## Bordetella pertussis Probable extracellular solute-binding protein (BP0121)

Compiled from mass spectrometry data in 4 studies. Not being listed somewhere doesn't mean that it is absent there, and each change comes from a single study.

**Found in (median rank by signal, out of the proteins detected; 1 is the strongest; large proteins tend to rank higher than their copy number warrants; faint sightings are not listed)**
  cultured cells; rank 500 of 1400 (3 studies, 450 to 750)

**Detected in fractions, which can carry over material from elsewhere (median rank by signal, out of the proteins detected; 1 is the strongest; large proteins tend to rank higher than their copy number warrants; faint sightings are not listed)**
  cultured cells, culture medium; rank 100 of 710 (1 study)

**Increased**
  Bordetella pertussis Tohama I cultured in Steiner-Scholte medium; hfq deletion vs wild type, both in iron-replete medium: 2-fold (n=4)
  Bordetella pertussis Tohama I cells from batch bioreactor cultures in chemically defined Stainer-Scholte-derived medium; 26 h vs 22 h of batch culture: 1.5-fold (n=3)

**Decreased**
  Bordetella pertussis Tohama I cultured in Steiner-Scholte medium; hfq deletion vs wild type, both in iron-depleted medium: 1.9-fold (n=4)
  Bordetella pertussis Tohama I cultured in Steiner-Scholte medium; iron-depleted vs iron-replete medium, hfq mutant: 4.8-fold (n=4)